== Chlorocebus sabaeus MARK1 – Non-specific serine/threonine protein kinase ==

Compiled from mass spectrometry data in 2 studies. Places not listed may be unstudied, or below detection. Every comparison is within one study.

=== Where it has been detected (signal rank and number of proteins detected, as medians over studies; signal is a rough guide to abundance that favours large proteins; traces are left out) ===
- Vero E6 cells (Chlorocebus sabaeus with Severe acute respiratory syndrome coronavirus 2)  rank 3100 of 6100 (1 study)
- Vero E6 cells  rank 3300 of 6100 (1 study)
- COS-7 cells  rank 5300 of 7900 (1 study)